## Equus caballus enabled homolog (Drosophila) (ENAH) [ENSECAP00000020104]

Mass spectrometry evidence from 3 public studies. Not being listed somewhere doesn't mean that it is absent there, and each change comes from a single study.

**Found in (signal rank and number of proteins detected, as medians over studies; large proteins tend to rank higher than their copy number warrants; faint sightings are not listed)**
• myofibroblasts	rank 380 of 3200 (1 study)
• superficial digital flexor tendon	rank 2500 of 4600 (1 study)
• left atrium	rank 2500 of 4500 (1 study)
• left ventricle	rank 2600 of 4500 (1 study)
• right ventricle	rank 2600 of 4600 (1 study)
• right atrium	rank 2700 of 4800 (1 study)
• common digital extensor tendon	rank 2400 of 3800 (1 study)